## Rattus norvegicus Maged2 – Melanoma-associated antigen D1

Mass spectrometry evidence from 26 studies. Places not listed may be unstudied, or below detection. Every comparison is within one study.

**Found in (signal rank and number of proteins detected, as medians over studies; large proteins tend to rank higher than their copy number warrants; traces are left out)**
neurointermediate lobe of pituitary | rank 1800 of 7400 (2 studies, 1600 to 2000)
cardiomyocytes | rank 1500 of 4200 (2 studies, 1100 to 1900)
INS-1E cells | rank 1900 of 6300 (2 studies, 1700 to 2200)
ovary | rank 1300 of 2400 (1 study)
cardiac fibroblasts | rank 1500 of 2800 (1 study)
primitive heart tube | rank 2500 of 7100 (1 study)
RCS cells | rank 2100 of 3400 (1 study)
cultured neuronal cells | rank 2900 of 6300 (1 study)
hippocampus | rank 3300 of 7300 (2 studies, 2900 to 3600)
R28 cells | rank 2500 of 4200 (1 study)
INS-1 cells | rank 2900 of 5000 (1 study)
submandibular gland | rank 3000 of 4700 (1 study)
heart primordium | rank 3800 of 7200 (1 study)
frontal cortex | rank 3800 of 6700 (1 study)
glomerulus | rank 3800 of 6200 (1 study)
right atrium | rank 3800 of 5700 (1 study)
left atrium | rank 3700 of 5600 (1 study)
spinal cord | rank 4200 of 6700 (2 studies, 3800 to 4600)
kidney tubules | rank 4000 of 5900 (1 study)
kidney | rank 5200 of 7600 (2 studies, 5000 to 5500)

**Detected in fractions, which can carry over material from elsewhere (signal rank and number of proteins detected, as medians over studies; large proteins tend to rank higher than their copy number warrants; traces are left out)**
INS-1E cells, cytoplasm | rank 1200 of 6800 (1 study)

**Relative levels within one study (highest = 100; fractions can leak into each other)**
fractions of INS-1E cells: cytoplasm 100, whole 35, nucleus 8, membranes 5

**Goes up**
hearts of young Sprague-Dawley rats, males and females pooled | doxorubicin vs saline | 4.4x (n=6)
neonatal rat ventricular myocytes in culture | Tbx18 transduction vs GFP transduction | 1.8x (n=5)

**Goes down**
rat INS-1E insulinoma cells | thapsigargin 200 nM (16 h) vs untreated | 2.4x (n=2)
rat INS-1E insulinoma cells | thapsigargin 200 nM (24 h) vs untreated | 2.9x (n=2)

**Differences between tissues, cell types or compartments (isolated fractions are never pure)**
Rattus norvegicus | cardiac fibroblasts vs cardiomyocytes | 1.7x higher (n=3)
Rattus norvegicus INS-1E cells | cytoplasm vs total lysate | 2x higher (n=3)
Rattus norvegicus INS-1E cells | membrane fraction vs total lysate | 8.6x lower (n=3)
Rattus norvegicus INS-1E cells | nucleus vs total lysate | 4.5x lower (n=3)
heart tissue of rats | right atrium vs right ventricle | 2.4x higher (n=3)

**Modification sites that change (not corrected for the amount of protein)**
S2 phosphorylation (Q3B7U1): differentiated rat L6 myotubes | hyperosmotic stress vs untreated | 2.5x higher (n=3)
S5 phosphorylation (Q3B7U1): differentiated rat L6 myotubes | hyperosmotic stress vs untreated | 2.5x higher (n=3)
S84 phosphorylation (Q3B7U1): differentiated rat L6 myotubes | hyperosmotic stress vs untreated | 1.7x higher (n=3)